Arabidopsis thaliana UGT76E12 – Flavonol 3-O-glucosyltransferase UGT76E12 [Q94AB5]

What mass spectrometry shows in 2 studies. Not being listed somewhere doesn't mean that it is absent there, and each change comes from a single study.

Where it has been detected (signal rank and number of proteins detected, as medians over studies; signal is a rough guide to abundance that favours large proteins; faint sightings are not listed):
- seed [rank 3300 of 7800 (1 study)]

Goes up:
- Cvi-0 vs Col-0, imbibed seeds, monosomal fraction, in seeds of Arabidopsis thaliana accession Cvi-0 vs seeds of Arabidopsis thaliana accession Col-0: 2.5x (n=3)
- Cvi-0 vs Col-0, imbibed seeds, polysomal fraction, in seeds of Arabidopsis thaliana accession Cvi-0 vs seeds of Arabidopsis thaliana accession Col-0: 4.9x (n=3)

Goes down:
- imbibed (48 h) vs freshly harvested seeds, polysomal fraction, in seeds of Arabidopsis thaliana accession Col-0: 3.3x (n=3)